Retreg3 reticulophagy regulator 3 in Cavia porcellus

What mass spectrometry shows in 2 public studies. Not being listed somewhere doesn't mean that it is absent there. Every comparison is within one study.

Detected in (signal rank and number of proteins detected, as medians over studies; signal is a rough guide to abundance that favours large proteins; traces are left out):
retina: rank 4400 of 6600 (1 study)

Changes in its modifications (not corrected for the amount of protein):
S33 phosphorylation (XP_003467043.2): left ventricle free wall of guinea pig hearts; aortic constriction plus isoproterenol heart failure vs sham control: 3.6-fold higher (n=4)
S33 phosphorylation (XP_003467043.2): left ventricle free wall of guinea pig hearts; SB p38 inhibitor treatment vs no inhibitor, both in aortic constriction plus isoproterenol heart failure: 2.8-fold lower (n=4)